NQM1 (Transaldolase NQM1) in Saccharomyces cerevisiae [P53228]

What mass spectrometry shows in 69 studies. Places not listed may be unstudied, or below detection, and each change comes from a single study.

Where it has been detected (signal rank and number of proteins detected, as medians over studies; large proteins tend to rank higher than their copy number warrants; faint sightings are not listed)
- meiotic cells  rank 450 of 2600 (1 study)
- colonies  rank 520 of 2500 (1 study)
- yeast bread (Triticum aestivum with Saccharomyces cerevisiae)  rank 430 of 1400 (1 study)
- cultured cells  rank 680 of 3300 (57 studies, middle half 430 to 1300)

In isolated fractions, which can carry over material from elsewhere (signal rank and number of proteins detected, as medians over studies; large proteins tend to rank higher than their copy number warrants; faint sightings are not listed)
- cultured cells, mitochondria  rank 1100 of 4100 (1 study)

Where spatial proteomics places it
- nucleus  yeast cells

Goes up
- tunicamycin (4 h) vs untreated [wild-type Saccharomyces cerevisiae cells grown in SCD medium]: quantified only in WT tunicamycin 4 h (n=4)
- tunicamycin (4 h) vs untreated, in rpn4 deletion cells [wild-type Saccharomyces cerevisiae cells grown in SCD medium]: 130x (n=4)
- 37 °C for 30 min vs 25 °C [soluble fraction of Saccharomyces cerevisiae cultures]: 4.5x (n=6)
- heat stress 37 °C for 30 min vs 25 °C, both with bortezomib [Saccharomyces cerevisiae cells in culture, treated with bortezomib]: 3.5x (n=3)
- replicatively aged vs young cells, both in normal 2% dextrose [whole-cell extracts of Saccharomyces cerevisiae cells sorted by replicative age]: 18x (n=3)
- replicatively aged vs young cells, both under caloric restriction [whole-cell extracts of Saccharomyces cerevisiae cells sorted by replicative age]: 5.5x (n=3)
- 10 h vs 0 h in sporulation medium [diploid SK1 budding yeast cells]: 1.7x (n=3)
- GC7 vs no GC7, both in spe1 deletion under 6 h nitrogen starvation [Saccharomyces cerevisiae BY4741 yeast cells]: 1.9x (n=4)
- 2 h glycerol at 37°C vs glucose, wild type [Saccharomyces cerevisiae BY4741 cells]: 12x (n=4)
- desiccated and rehydrated soluble fraction vs total lysate [clarified lysate of Saccharomyces cerevisiae BY4742 cells from log-phase culture]: 2.4x (n=3)
- ethanol vs glucose as carbon source, wild type [Saccharomyces cerevisiae cells]: 210x (n=4)
- PSD1 overexpression import stress vs no stress [whole-cell lysates of W303 yeast expressing V5-Pdr3]: 1.5x (n=3)
- FAS2 promoter swap vs wild type [baker's yeast cells]: 2.5x (n=4)
- FAS2 promoter and 5' UTR swap vs wild type [baker's yeast cells]: 2x (n=4)
- glucose starvation in SC medium for 20 h vs exponential growth in glucose medium [haploid Saccharomyces cerevisiae cells grown in SCD medium]: 2.3x (n=4)
- prior heat shock vs no heat shock, 1 h glucose starvation [haploid Saccharomyces cerevisiae cells grown in SCD medium]: 3.4x (n=4)
- prior heat shock vs no heat shock, 20 h glucose starvation [haploid Saccharomyces cerevisiae cells grown in SCD medium]: 2.8x (n=4)
- prior heat shock vs no heat shock, 1 h glucose starvation with antimycin A [haploid Saccharomyces cerevisiae cells grown in SCD medium]: 2.4x (n=4)
- prior heat shock vs no heat shock, 20 h glucose starvation with antimycin A [haploid Saccharomyces cerevisiae cells grown in SCD medium]: 2.4x (n=4)

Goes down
- psr1 psr2 double deletion vs wild type [Saccharomyces cerevisiae P1 strain colonies grown 4 days on GMA medium]: 1.6x (n=3)
- nitrogen limitation (C/N 30) vs carbon limitation [Saccharomyces cerevisiae chemostat cultures at dilution rate 0.2 per hour]: 12x (n=2)
- nitrogen limitation (C/N 50) vs carbon limitation [Saccharomyces cerevisiae chemostat cultures at dilution rate 0.2 per hour]: 7.3x (n=2)
- nitrogen limitation (C/N 115) vs carbon limitation [Saccharomyces cerevisiae chemostat cultures at dilution rate 0.2 per hour]: 7.4x (n=2)
- two-compartment scale-down system with glucose gradients vs single well-mixed chemostat [glucose-limited chemostat cultures of Saccharomyces cerevisiae CEN.PK113-7D]: 4.2x (n=18)
- Zeocin vs untreated, in wild-type cells [whole-cell extract of alpha-factor G1-arrested Saccharomyces cerevisiae cells]: 1.4x (n=3)
- Zeocin vs untreated, in arp8 deletion cells [whole-cell extract of alpha-factor G1-arrested Saccharomyces cerevisiae cells]: 1.8x (n=3)
- Zeocin vs untreated, in nhp6a nhp6b double deletion cells [whole-cell extract of alpha-factor G1-arrested Saccharomyces cerevisiae cells]: 1.5x (n=3)
- 37 °C for 60 min vs 25 °C, Hsf1-depleted Msn2/4-deleted cells [Saccharomyces cerevisiae cells]: 1.8x (n=3)
- Hsf1 depletion with Msn2/Msn4 deletion vs control strain, at 37 °C for 30 min [Saccharomyces cerevisiae anchor-away strain cells]: 2.8x (n=3)
- 2 h recovery vs YPE growth, wild type [Saccharomyces cerevisiae cells]: 1.6x (n=3)
- ubc4 deletion vs wild type [exponentially growing Saccharomyces cerevisiae W303 cells in YEPD medium at 25 °C]: 1.3x (n=3)
- atg13 deletion vs wild type, both under nitrogen starvation [Saccharomyces cerevisiae W303-derived yeast cells]: 4.8x (n=3)
- atg13 pho81 double deletion vs wild type, both under nitrogen starvation [Saccharomyces cerevisiae W303-derived yeast cells]: 4.5x (n=3)
- glucose starvation in SC medium for 1 h vs exponential growth in glucose medium [haploid Saccharomyces cerevisiae cells grown in SCD medium]: 2.1x (n=4)
- antimycin A vs no antimycin A, 20 h glucose starvation [haploid Saccharomyces cerevisiae cells grown in SCD medium]: 5.7x (n=4)

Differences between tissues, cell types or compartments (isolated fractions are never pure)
- Elo3-isolated ER membranes vs whole cell lysate [Saccharomyces cerevisiae cells expressing Elo3 bait grown in SCD complete medium]: 2.3x lower (n=3)
- Rtn1-isolated ER membranes vs whole cell lysate [Saccharomyces cerevisiae cells expressing Rtn1 bait grown in SCD complete medium]: 2.2x lower (n=3)

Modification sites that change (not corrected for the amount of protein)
- S279 phosphorylation (P53228): 8 days of starvation vs exponential growth, both untreated [Saccharomyces cerevisiae cells grown in SD medium]: quantified only in day 8 untreated (n=3)